== Maf-like protein, putative (PF3D7_1313700) in Plasmodium falciparum [Q8IEH6] ==

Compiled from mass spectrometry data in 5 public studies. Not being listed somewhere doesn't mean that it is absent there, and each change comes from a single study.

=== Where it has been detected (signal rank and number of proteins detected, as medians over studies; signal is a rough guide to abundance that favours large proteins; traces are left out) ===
- stage V gametocytes; rank 1300 of 2300 (1 study)
- asexual blood stage (Plasmodium falciparum with Homo sapiens); rank 2200 of 5900 (1 study)
- cultured cells; rank 2000 of 3800 (2 studies, 2000 to 2100)
- cultured cells (Plasmodium falciparum with Homo sapiens); rank 1800 of 2600 (1 study)